Calcyclin-binding protein (CACYBP) in Equus caballus

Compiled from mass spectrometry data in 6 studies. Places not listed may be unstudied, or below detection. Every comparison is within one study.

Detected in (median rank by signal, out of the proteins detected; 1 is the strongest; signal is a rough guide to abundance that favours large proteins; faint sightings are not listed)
  uterine fluid [rank 230 of 360 (1 study)]
  myofibroblasts [rank 760 of 3200 (1 study)]
  endometrium [rank 950 of 2000 (1 study)]
  left atrium [rank 1500 of 4500 (1 study)]
  left ventricle [rank 1500 of 4500 (1 study)]
  right atrium [rank 1600 of 4800 (1 study)]
  superficial digital flexor tendon [rank 1700 of 4600 (1 study)]
  right ventricle [rank 1700 of 4600 (1 study)]
  common digital extensor tendon [rank 1700 of 3800 (1 study)]
  deep digital flexor tendon [rank 1800 of 3900 (1 study)]
  articular cartilage [rank 1900 of 3000 (1 study)]